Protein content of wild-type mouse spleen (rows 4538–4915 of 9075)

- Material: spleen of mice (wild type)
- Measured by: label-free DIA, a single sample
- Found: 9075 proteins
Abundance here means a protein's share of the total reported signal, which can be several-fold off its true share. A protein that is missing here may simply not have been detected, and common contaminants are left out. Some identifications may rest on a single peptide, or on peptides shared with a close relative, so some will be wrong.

- Fam136a, Protein FAM136A; 16 ppm
- Sgms1, Phosphatidylcholine:ceramide cholinephosphotransferase 1; 16 ppm
- Emc3, ER membrane protein complex subunit 3; 16 ppm
- Gnpda2, Glucosamine-6-phosphate deaminase 2; 16 ppm
- Fgfr3, Fibroblast growth factor receptor 3; 16 ppm
- Dip2b, Disco-interacting protein 2 homolog B; 16 ppm
- Srgap2, SLIT-ROBO Rho GTPase-activating protein 2; 16 ppm
- Ckap2, Cytoskeleton-associated protein 2; 16 ppm
- Polr3f, DNA-directed RNA polymerase III subunit RPC6; 16 ppm
- Dnajc10, DnaJ homolog subfamily C member 10; 16 ppm
- Poglut1, Protein O-glucosyltransferase 1; 16 ppm
- Mepce, 7SK snRNA methylphosphate capping enzyme; 16 ppm
- Mrps28, Small ribosomal subunit protein bS1m; 16 ppm
- Tbc1d10b, TBC1 domain family member 10B; 16 ppm
- Nmes1, Normal mucosa of esophagus-specific gene 1 protein; 16 ppm
- Mblac2, Acyl-coenzyme A thioesterase MBLAC2; 16 ppm
- Eps8, Epidermal growth factor receptor kinase substrate 8; 16 ppm
- Phactr4, Phosphatase and actin regulator 4; 16 ppm
- Slc16a3, Monocarboxylate transporter 4; 16 ppm
- Epn3, Epsin-3; 16 ppm
- Vipas39, Spermatogenesis-defective protein 39 homolog; 16 ppm
- Cetn3, Centrin-3; 16 ppm
- Hrg, Histidine-rich glycoprotein; 16 ppm
- Hspa13, Heat shock 70 kDa protein 13; 16 ppm
- Znf706, Zinc finger protein 706; 16 ppm
- Acyp2, Acylphosphatase-2; 16 ppm
- Tonsl, Tonsoku-like protein; 16 ppm
- Atpaf2, ATP synthase mitochondrial F1 complex assembly factor 2; 16 ppm
- Selenoo, Protein adenylyltransferase SelO, mitochondrial; 16 ppm
- Mcat, Malonyl-CoA-acyl carrier protein transacylase, mitochondrial; 16 ppm
- Cd93, Complement component C1q receptor; 16 ppm
- Aven, Cell death regulator Aven; 16 ppm
- Lactb, Serine beta-lactamase-like protein LACTB, mitochondrial; 16 ppm
- Tmem209, Transmembrane protein 209; 16 ppm
- Uri1, Unconventional prefoldin RPB5 interactor; 16 ppm
- Ppp1r8, Nuclear inhibitor of protein phosphatase 1; 16 ppm
- Htt, Huntingtin; 16 ppm
- Snx25, Sorting nexin-25; 16 ppm
- Nrm, Nurim; 16 ppm
- Xrcc1, DNA repair protein XRCC1; 16 ppm
- Nxt1, NTF2-related export protein 1; 16 ppm
- Arid1b, AT-rich interactive domain-containing protein 1B; 16 ppm
- Sipa1l2, Signal-induced proliferation-associated 1-like protein 2; 16 ppm
- Strn4, Striatin-4; 16 ppm
- Tut4, Terminal uridylyltransferase 4; 16 ppm
- Terf2, Telomeric repeat-binding factor 2; 16 ppm
- Ube3d, E3 ubiquitin-protein ligase E3D; 16 ppm
- Appl1, DCC-interacting protein 13-alpha; 16 ppm
- Rufy3, Protein RUFY3; 16 ppm
- Tpk1, Thiamine pyrophosphokinase 1; 16 ppm
- Med17, Mediator of RNA polymerase II transcription subunit 17; 16 ppm
- Nid2, Nidogen-2; 16 ppm
- Pnisr, Arginine/serine-rich protein PNISR; 16 ppm
- Synpo2, Synaptopodin-2; 16 ppm
- Tmtc3, Protein O-mannosyl-transferase TMTC3; 16 ppm
- Ddrgk1, DDRGK domain-containing protein 1; 16 ppm
- Ascc1, Activating signal cointegrator 1 complex subunit 1; 16 ppm
- Gemin6, Gem-associated protein 6; 16 ppm
- Pdzd8, PDZ domain-containing protein 8; 16 ppm
- Ddx56, Probable ATP-dependent RNA helicase DDX56; 16 ppm
- Rab44, Ras-related protein Rab-44; 16 ppm
- Plp2, Proteolipid protein 2; 16 ppm
- Wwp2, NEDD4-like E3 ubiquitin-protein ligase WWP2; 15 ppm
- Uxt, Protein UXT; 15 ppm
- Sap130, Histone deacetylase complex subunit SAP130; 15 ppm
- Tstd3, Thiosulfate sulfurtransferase/rhodanese-like domain-containing protein 3; 15 ppm
- Brd2, Bromodomain-containing protein 2; 15 ppm
- Klhdc2, Kelch domain-containing protein 2; 15 ppm
- Vps50, Syndetin; 15 ppm
- Mef2a, Myocyte-specific enhancer factor 2A; 15 ppm
- Arb2a, Cotranscriptional regulator ARB2A; 15 ppm
- Bche, Cholinesterase; 15 ppm
- Jup, Junction plakoglobin; 15 ppm
- Utp23, rRNA-processing protein UTP23 homolog; 15 ppm
- Cd22, B-cell receptor CD22; 15 ppm
- Pvalb, Parvalbumin alpha; 15 ppm
- Slc35b3, Adenosine 3'-phospho 5'-phosphosulfate transporter 2; 15 ppm
- Man2c1, Alpha-mannosidase 2C1; 15 ppm
- Mocs1, Molybdenum cofactor biosynthesis protein 1; 15 ppm
- Kri1, Protein KRI1 homolog; 15 ppm
- Bpnt2, Golgi-resident adenosine 3',5'-bisphosphate 3'-phosphatase; 15 ppm
- Macroh2a1, Core histone macro-H2A.1; 15 ppm
- Lgals8, Galectin-8; 15 ppm
- Mccc1, Methylcrotonoyl-CoA carboxylase subunit alpha, mitochondrial; 15 ppm
- Camk1, Calcium/calmodulin-dependent protein kinase type 1; 15 ppm
- Itsn2, Intersectin-2; 15 ppm
- Atm, Serine-protein kinase ATM; 15 ppm
- Arhgap18, Rho GTPase-activating protein 18; 15 ppm
- Bicd2, Protein bicaudal D homolog 2; 15 ppm
- Ppp1r12c, Protein phosphatase 1 regulatory subunit 12C; 15 ppm
- Chaf1a, Chromatin assembly factor 1 subunit A; 15 ppm
- Gnaz, Guanine nucleotide-binding protein G(z) subunit alpha; 15 ppm
- Rsbn1, Lysine-specific demethylase 9; 15 ppm
- Ddhd2, Triacylglycerol hydrolase DDHD2; 15 ppm
- Fam83g, Protein FAM83G; 15 ppm
- Myo9a, Unconventional myosin-IXa; 15 ppm
- Msrb2, Methionine-R-sulfoxide reductase B2, mitochondrial; 15 ppm
- Wdr43, WD repeat-containing protein 43; 15 ppm
- Brd7, Bromodomain-containing protein 7; 15 ppm
- Ggps1, Geranylgeranyl pyrophosphate synthase; 15 ppm
- Ctu2, Cytoplasmic tRNA 2-thiolation protein 2; 15 ppm
- Fes, Tyrosine-protein kinase Fes/Fps; 15 ppm
- Mettl3, N(6)-adenosine-methyltransferase catalytic subunit METTL3; 15 ppm
- Cfh, Complement factor H; 15 ppm
- Trappc9, Trafficking protein particle complex subunit 9; 15 ppm
- Aplf, Aprataxin and PNK-like factor; 15 ppm
- Gorab, RAB6-interacting golgin; 15 ppm
- Ptpn23, Tyrosine-protein phosphatase non-receptor type 23; 15 ppm
- Uqcc3, Ubiquinol-cytochrome-c reductase complex assembly factor 3; 15 ppm
- Rxra, Retinoic acid receptor RXR-alpha; 15 ppm
- Acbd6, Acyl-CoA-binding domain-containing protein 6; 15 ppm
- Rps6ka5, Ribosomal protein S6 kinase alpha-5; 15 ppm
- Pdlim4, PDZ and LIM domain protein 4; 15 ppm
- Glipr2, Golgi-associated plant pathogenesis-related protein 1; 15 ppm
- Sptlc2, Serine palmitoyltransferase 2; 15 ppm
- Wdr37, WD repeat-containing protein 37; 15 ppm
- Ccdc97, Coiled-coil domain-containing protein 97; 15 ppm
- Map1lc3a, Microtubule-associated protein 1 light chain 3 alpha; 15 ppm
- Kif20a, Kinesin-like protein KIF20A; 15 ppm
- Ugt1a9, UDP-glucuronosyltransferase 1A9; 15 ppm
- Dgkz, Diacylglycerol kinase zeta; 15 ppm
- Zranb3, DNA annealing helicase and endonuclease ZRANB3; 15 ppm
- Elp5, Elongator complex protein 5; 15 ppm
- Apoc3, Apolipoprotein C-III; 15 ppm
- Dgat1, Diacylglycerol O-acyltransferase 1; 15 ppm
- Mrpl42, Large ribosomal subunit protein mL42; 15 ppm
- Rab2b, Ras-related protein Rab-2B; 15 ppm
- Epg5, Ectopic P granules protein 5 homolog; 15 ppm
- E2f2, Transcription factor E2F2; 15 ppm
- Tjp2, Tight junction protein 2; 15 ppm
- Src, Proto-oncogene tyrosine-protein kinase Src; 15 ppm
- Trappc1, Trafficking protein particle complex subunit 1; 15 ppm
- Llph, Protein LLP homolog; 15 ppm
- Prkaca, cAMP-dependent protein kinase catalytic subunit alpha; 15 ppm
- Procr, Endothelial protein C receptor; 15 ppm
- Pdrg1, p53 and DNA damage-regulated protein 1; 15 ppm
- Taok1, Serine/threonine-protein kinase TAO1; 15 ppm
- Tlcd4, TLC domain-containing protein 4; 15 ppm
- Ptpn9, Tyrosine-protein phosphatase non-receptor type 9; 15 ppm
- Mad1l1, Mitotic spindle assembly checkpoint protein MAD1; 15 ppm
- Eci1, Enoyl-CoA delta isomerase 1, mitochondrial; 15 ppm
- Psph, Phosphoserine phosphatase; 15 ppm
- Szrd1, SUZ RNA-binding domain-containing; 15 ppm
- Orai1, Calcium release-activated calcium channel protein 1; 15 ppm
- Cir1, Corepressor interacting with RBPJ 1; 15 ppm
- Cdk5, Cyclin-dependent kinase 5; 15 ppm
- Itm2b, Integral membrane protein 2B; 15 ppm
- Gnl1, Guanine nucleotide-binding protein-like 1; 15 ppm
- Znf106, Zinc finger protein 106; 15 ppm
- Cdc42bpg, Serine/threonine-protein kinase MRCK gamma; 15 ppm
- Gdap2, Ganglioside-induced differentiation-associated protein 2; 15 ppm
- Ate1, Arginyl-tRNA--protein transferase 1; 15 ppm
- Tgfbi, Transforming growth factor-beta-induced protein ig-h3; 15 ppm
- Ip6k1, Inositol hexakisphosphate kinase 1; 15 ppm
- Nmd3, 60S ribosomal export protein NMD3; 15 ppm
- Atp2c1, Calcium-transporting ATPase type 2C member 1; 15 ppm
- Acadvl, Very long-chain specific acyl-CoA dehydrogenase, mitochondrial; 15 ppm
- Ctps2, CTP synthase 2; 15 ppm
- Ddx59, Probable ATP-dependent RNA helicase DDX59; 15 ppm
- Sacs, Sacsin; 15 ppm
- Phf21a, PHD finger protein 21A; 15 ppm
- Iigp1, Interferon-inducible GTPase 1; 15 ppm
- Tom1l2, TOM1-like protein 2; 15 ppm
- Rap2a, Ras-related protein Rap-2a; 15 ppm
- Ccnt1, Cyclin-T1; 15 ppm
- Inpp5k, Inositol polyphosphate 5-phosphatase K; 15 ppm
- Nsmce3, Non-structural maintenance of chromosomes element 3 homolog; 15 ppm
- Usp45, Ubiquitin carboxyl-terminal hydrolase 45; 15 ppm
- Gtf2h2, General transcription factor IIH subunit 2; 15 ppm
- Fitm2, Acyl-coenzyme A diphosphatase FITM2; 15 ppm
- Ntan1, Protein N-terminal asparagine amidohydrolase; 15 ppm
- Trafd1, TRAF-type zinc finger domain-containing protein 1; 15 ppm
- Rab11fip1, Rab11 family-interacting protein 1; 15 ppm
- Mtfp1, Mitochondrial fission process protein 1; 15 ppm
- Cxxc1, CXXC-type zinc finger protein 1; 15 ppm
- Rprd2, Regulation of nuclear pre-mRNA domain-containing protein 2; 15 ppm
- Spdl1, Protein Spindly; 15 ppm
- Itga2, Integrin alpha-2; 15 ppm
- Parp3, Protein mono-ADP-ribosyltransferase PARP3; 15 ppm
- Rel, Proto-oncogene c-Rel; 15 ppm
- Nktr, NK-tumor recognition protein; 15 ppm
- Sod3, Extracellular superoxide dismutase [Cu-Zn]; 15 ppm
- Cog8, Conserved oligomeric Golgi complex subunit 8; 15 ppm
- Mien1, Migration and invasion enhancer 1; 15 ppm
- Chtf8, Chromosome transmission fidelity protein 8 homolog; 15 ppm
- Mis12, Protein MIS12 homolog; 15 ppm
- Ubap1, Ubiquitin-associated protein 1; 15 ppm
- Osbpl5, Oxysterol-binding protein-related protein 5; 15 ppm
- Ptges, Prostaglandin E synthase; 15 ppm
- Bag4, BAG family molecular chaperone regulator 4; 15 ppm
- Akap8l, A-kinase anchor protein 8-like; 15 ppm
- Med20, Mediator of RNA polymerase II transcription subunit 20; 15 ppm
- Nbn, Nibrin; 15 ppm
- Dbr1, Lariat debranching enzyme; 15 ppm
- Elmod2, ELMO domain-containing protein 2; 15 ppm
- Svbp, Small vasohibin-binding protein; 14 ppm
- Arih2, E3 ubiquitin-protein ligase ARIH2; 14 ppm
- Trip4, Activating signal cointegrator 1; 14 ppm
- Ehhadh, Peroxisomal bifunctional enzyme; 14 ppm
- Taf5, Transcription initiation factor TFIID subunit 5; 14 ppm
- Smc6, Structural maintenance of chromosomes protein 6; 14 ppm
- Wdr44, WD repeat-containing protein 44; 14 ppm
- Pfkfb4, 6-phosphofructo-2-kinase/fructose-2,6-bisphosphatase 4; 14 ppm
- Plxnd1, Plexin-D1; 14 ppm
- Dhx57, Putative ATP-dependent RNA helicase DHX57; 14 ppm
- Dennd2b, DENN domain-containing protein 2B; 14 ppm
- Serf2, Small EDRK-rich factor 2; 14 ppm
- Pgm3, Phosphoacetylglucosamine mutase; 14 ppm
- Golim4, Golgi integral membrane protein 4; 14 ppm
- Stxbp5, Syntaxin-binding protein 5; 14 ppm
- Ttc4, Tetratricopeptide repeat protein 4; 14 ppm
- Smtn, Smoothelin; 14 ppm
- Ciao2b, Cytosolic iron-sulfur assembly component 2B; 14 ppm
- Ap3s2, AP-3 complex subunit sigma-2; 14 ppm
- Col3a1, Collagen alpha-1(III) chain; 14 ppm
- Pxk, PX domain-containing protein kinase-like protein; 14 ppm
- Phaf1, Phagosome assembly factor 1; 14 ppm
- Pik3cd, Phosphatidylinositol 4,5-bisphosphate 3-kinase catalytic subunit delta isoform; 14 ppm
- Bcl7a, B-cell CLL/lymphoma 7 protein family member A; 14 ppm
- Fscn1, Fascin; 14 ppm
- Col18a1, Collagen alpha-1(XVIII) chain; 14 ppm
- Hspbap1, HSPB1-associated protein 1; 14 ppm
- Vwa8, von Willebrand factor A domain-containing protein 8; 14 ppm
- Ppip5k2, Inositol hexakisphosphate and diphosphoinositol-pentakisphosphate kinase 2; 14 ppm
- Odr4, Protein odr-4 homolog; 14 ppm
- Senp7, Sentrin-specific protease 7; 14 ppm
- Tasor, Protein TASOR; 14 ppm
- Dlg3, Disks large homolog 3; 14 ppm
- Stn1, CST complex subunit STN1; 14 ppm
- Xk, Endoplasmic reticulum membrane adapter protein XK; 14 ppm
- Med23, Mediator of RNA polymerase II transcription subunit 23; 14 ppm
- Runx3, Runt-related transcription factor 3; 14 ppm
- Lmo2, Rhombotin-2; 14 ppm
- Nmnat3, Nicotinamide/nicotinic acid mononucleotide adenylyltransferase 3; 14 ppm
- Abcd3, ATP-binding cassette sub-family D member 3; 14 ppm
- Fbxo3, F-box only protein 3; 14 ppm
- Mcrs1, Microspherule protein 1; 14 ppm
- Lgr6, Leucine-rich repeat-containing G-protein coupled receptor 6; 14 ppm
- Ubac2, Ubiquitin-associated domain-containing protein 2; 14 ppm
- Pdk1, [Pyruvate dehydrogenase (acetyl-transferring)] kinase isozyme 1, mitochondrial; 14 ppm
- Cog2, Conserved oligomeric Golgi complex subunit 2; 14 ppm
- Znfx1, NFX1-type zinc finger-containing protein 1; 14 ppm
- Angpt1, Angiopoietin-1; 14 ppm
- Eef2k, Eukaryotic elongation factor 2 kinase; 14 ppm
- Mybpc3, Myosin-binding protein C, cardiac-type; 14 ppm
- Sik2, Serine/threonine-protein kinase SIK2; 14 ppm
- Rdh10, Retinol dehydrogenase 10; 14 ppm
- Stk25, Serine/threonine-protein kinase 25; 14 ppm
- Ect2, Protein ECT2; 14 ppm
- Shcbp1, SHC SH2 domain-binding protein 1; 14 ppm
- Mospd2, Motile sperm domain-containing protein 2; 14 ppm
- Itga8, Integrin alpha-8; 14 ppm
- Fcrl5, Fc receptor-like protein 5; 14 ppm
- Dbn1, Drebrin; 14 ppm
- Gca, Grancalcin; 14 ppm
- Myo5a, Unconventional myosin-Va; 14 ppm
- Mknk1, MAP kinase-interacting serine/threonine-protein kinase 1; 14 ppm
- Mlf1, Myeloid leukemia factor 1; 14 ppm
- Agpat1, 1-acyl-sn-glycerol-3-phosphate acyltransferase alpha; 14 ppm
- Rab30, Ras-related protein Rab-30; 14 ppm
- Edf1, Endothelial differentiation-related factor 1; 14 ppm
- Aldh1b1, Aldehyde dehydrogenase X, mitochondrial; 14 ppm
- Pip4p1, Type 1 phosphatidylinositol 4,5-bisphosphate 4-phosphatase; 14 ppm
- Ciao3, Cytosolic iron-sulfur assembly component 3; 14 ppm
- Bet1l, BET1-like protein; 14 ppm
- Fam98a, Protein FAM98A; 14 ppm
- Ddx55, ATP-dependent RNA helicase DDX55; 14 ppm
- Cdkal1, Threonylcarbamoyladenosine tRNA methylthiotransferase; 14 ppm
- Eya3, Protein phosphatase EYA3; 14 ppm
- Gstcd, Glutathione S-transferase C-terminal domain-containing protein; 14 ppm
- Def6, Differentially expressed in FDCP 6; 14 ppm
- Cdc42ep1, Cdc42 effector protein 1; 14 ppm
- Zng1, Zinc-regulated GTPase metalloprotein activator 1; 14 ppm
- Retreg2, Reticulophagy regulator 2; 14 ppm
- Polr2h, DNA-directed RNA polymerases I, II, and III subunit RPABC3; 14 ppm
- Fkbp11, Peptidyl-prolyl cis-trans isomerase FKBP11; 14 ppm
- C2cd5, C2 domain-containing protein 5; 14 ppm
- Agt, Angiotensinogen; 14 ppm
- Irag2, Inositol 1,4,5-triphosphate receptor associated 2; 14 ppm
- Timd4, T-cell immunoglobulin and mucin domain-containing protein 4; 14 ppm
- Cog3, Conserved oligomeric Golgi complex subunit 3; 14 ppm
- Sell, L-selectin; 14 ppm
- Hgsnat, Heparan-alpha-glucosaminide N-acetyltransferase; 14 ppm
- Tlr8, Toll-like receptor 8; 14 ppm
- Dhx8, ATP-dependent RNA helicase DHX8; 14 ppm
- Gabarapl1, Gamma-aminobutyric acid receptor-associated protein-like 1; 14 ppm
- Rad18, E3 ubiquitin-protein ligase RAD18; 14 ppm
- Slc25a28, Mitoferrin-2; 14 ppm
- B3glct, Beta-1,3-glucosyltransferase; 14 ppm
- Pde4d, 3',5'-cyclic-AMP phosphodiesterase 4D; 14 ppm
- Lcat, Phosphatidylcholine-sterol acyltransferase; 14 ppm
- Ptpn18, Tyrosine-protein phosphatase non-receptor type 18; 14 ppm
- Ppfia2, Liprin-alpha-2; 14 ppm
- Ahsa2, Activator of 90 kDa heat shock protein ATPase homolog 2; 14 ppm
- Tmem19, Transmembrane protein 19; 14 ppm
- Trmt1, tRNA (guanine(26)-N(2))-dimethyltransferase; 14 ppm
- Oxr1, Oxidation resistance protein 1; 14 ppm
- Rbmx2, RNA-binding motif protein, X-linked 2; 14 ppm
- Mrpl9, Large ribosomal subunit protein bL9m; 14 ppm
- Itga9, Integrin alpha-9; 14 ppm
- Tmem167b, Protein kish-B; 14 ppm
- Mef2d, Myocyte-specific enhancer factor 2D; 14 ppm
- Oasl2, 2'-5'-oligoadenylate synthase-like protein 2; 14 ppm
- Chac2, Putative glutathione-specific gamma-glutamylcyclotransferase 2; 14 ppm
- Nudt3, Diphosphoinositol polyphosphate phosphohydrolase 1; 14 ppm
- Chic2, Cysteine-rich hydrophobic domain-containing protein 2; 14 ppm
- Tlk1, Serine/threonine-protein kinase tousled-like 1; 14 ppm
- Cdca5, Sororin; 14 ppm
- Sipa1, Signal-induced proliferation-associated protein 1; 14 ppm
- Rnf31, E3 ubiquitin-protein ligase RNF31; 14 ppm
- Tcp11l2, T-complex protein 11-like protein 2; 14 ppm
- Tubgcp4, Gamma-tubulin complex component 4; 14 ppm
- Sox6, Transcription factor SOX-6; 14 ppm
- Slc44a1, Choline transporter-like protein 1; 14 ppm
- Kbtbd8, Kelch repeat and BTB domain-containing protein 8; 14 ppm
- Polr3b, DNA-directed RNA polymerase III subunit RPC2; 14 ppm
- Mtfr1l, Mitochondrial fission regulator 1-like; 14 ppm
- Sidt2, SID1 transmembrane family member 2; 14 ppm
- Aak1, AP2-associated protein kinase 1; 14 ppm
- Ccne2, G1/S-specific cyclin-E2; 14 ppm
- Relch, RAB11-binding protein RELCH; 14 ppm
- Myo9b, Unconventional myosin-IXb; 14 ppm
- Wdr11, WD repeat-containing protein 11; 14 ppm
- Nfatc1, Nuclear factor of activated T-cells, cytoplasmic 1; 14 ppm
- Ubp1, Upstream-binding protein 1; 14 ppm
- Slc2a4, Solute carrier family 2, facilitated glucose transporter member 4; 14 ppm
- Ilvbl, 2-hydroxyacyl-CoA lyase 2; 14 ppm
- Trim27, Zinc finger protein RFP; 14 ppm
- Lpar1, Lysophosphatidic acid receptor 1; 14 ppm
- Ifit3, Interferon-induced protein with tetratricopeptide repeats 3; 14 ppm
- Sars2, Serine--tRNA ligase, mitochondrial; 14 ppm
- Praf2, PRA1 family protein 2; 14 ppm
- Nucks1, Nuclear ubiquitous casein and cyclin-dependent kinase substrate 1; 14 ppm
- Patl1, Protein PAT1 homolog 1; 14 ppm
- Abcd1, ATP-binding cassette sub-family D member 1; 14 ppm
- Elf2, ETS-related transcription factor Elf-2; 13 ppm
- Ag2, Uncharacterized protein C11orf96 homolog; 13 ppm
- Sccpdh, Saccharopine dehydrogenase-like oxidoreductase; 13 ppm
- Rrp7a, Ribosomal RNA-processing protein 7 homolog A; 13 ppm
- Arap1, Arf-GAP with Rho-GAP domain, ANK repeat and PH domain-containing protein 1; 13 ppm
- Ctss, Cathepsin S; 13 ppm
- Nudt4, Diphosphoinositol polyphosphate phosphohydrolase 2; 13 ppm
- Rimoc1, RAB7A-interacting MON1-CCZ1 complex subunit 1; 13 ppm
- Tmem230, Transmembrane protein 230; 13 ppm
- Pgghg, Protein-glucosylgalactosylhydroxylysine glucosidase; 13 ppm
- Med31, Mediator of RNA polymerase II transcription subunit 31; 13 ppm
- Smg6, Telomerase-binding protein EST1A; 13 ppm
- Kif18b, Kinesin-like protein KIF18B; 13 ppm
- Slc30a1, Proton-coupled zinc antiporter SLC30A1; 13 ppm
- Prkd3, Serine/threonine-protein kinase D3; 13 ppm
- Llgl1, Lethal(2) giant larvae protein homolog 1; 13 ppm
- Selenoi, Ethanolaminephosphotransferase 1; 13 ppm
- Fyn, Tyrosine-protein kinase Fyn; 13 ppm
- Rint1, RAD50-interacting protein 1; 13 ppm
- B4galt1, Beta-1,4-galactosyltransferase 1; 13 ppm
- Osbpl2, Oxysterol-binding protein-related protein 2; 13 ppm
- Ogfod3, 2-oxoglutarate and iron-dependent oxygenase domain-containing protein 3; 13 ppm
- Ampd1, AMP deaminase 1; 13 ppm
- Plin3, Perilipin-3; 13 ppm
- Tbcd, Tubulin-specific chaperone D; 13 ppm
- Fdxr, NADPH:adrenodoxin oxidoreductase, mitochondrial; 13 ppm
- Bod1l, Biorientation of chromosomes in cell division protein 1-like 1; 13 ppm
- Kiaa2013, Uncharacterized protein KIAA2013; 13 ppm
- Srgn, Serglycin; 13 ppm
- Hcfc2, Host cell factor 2; 13 ppm
- Aldh3b2, Aldehyde dehydrogenase family 3 member B2; 13 ppm
- Nup42, Nucleoporin NUP42; 13 ppm
- Irag1, Inositol 1,4,5-triphosphate receptor associated 1; 13 ppm
- Cdc27, Cell division cycle protein 27 homolog; 13 ppm
- Mif4gd, MIF4G domain-containing protein; 13 ppm
- Fbxo38, F-box only protein 38; 13 ppm
- Atg4a, Cysteine protease ATG4A; 13 ppm
- Atrx, Transcriptional regulator ATRX; 13 ppm
- Fam171a2, Protein FAM171A2; 13 ppm
- Taf8, Transcription initiation factor TFIID subunit 8; 13 ppm
- Tnc, Tenascin; 13 ppm
- Mios, GATOR2 complex protein MIOS; 13 ppm
- Ppp2r2d, Serine/threonine-protein phosphatase 2A 55 kDa regulatory subunit B delta isoform; 13 ppm